# Mycobacterium tuberculosis amiC Putative amidase AmiC

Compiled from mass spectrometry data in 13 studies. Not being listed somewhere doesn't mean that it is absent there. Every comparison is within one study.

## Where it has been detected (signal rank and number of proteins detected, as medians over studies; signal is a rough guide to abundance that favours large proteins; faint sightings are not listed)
  cultured cells; rank 420 of 2000 (11 studies, middle half 390 to 560)

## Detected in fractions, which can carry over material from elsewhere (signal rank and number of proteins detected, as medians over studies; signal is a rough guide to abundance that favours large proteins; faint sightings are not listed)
  cultured cells, inner membrane domain; rank 150 of 570 (1 study)

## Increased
  culture filtrate of Mycobacterium tuberculosis clinical isolate S169 cultures | acid stress pH 4.5 vs pH 6.5 | 2.3x (n=3)